Title: Danio rerio cacnb1 (Calcium channel voltage-dependent subunit beta 1)

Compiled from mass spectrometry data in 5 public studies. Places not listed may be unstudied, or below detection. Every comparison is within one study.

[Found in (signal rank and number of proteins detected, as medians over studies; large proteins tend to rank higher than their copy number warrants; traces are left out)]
embryo  #1500 of 7700 (1 study)
larval trunk  #1400 of 5700 (1 study)
larva  #1900 of 6000 (1 study)
ventricle  #2100 of 5000 (1 study)
atrium  #3200 of 5300 (1 study)

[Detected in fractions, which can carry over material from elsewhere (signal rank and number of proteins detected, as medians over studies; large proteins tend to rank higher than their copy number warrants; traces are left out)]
skeletal muscle, mitochondria  #200 of 1100 (1 study)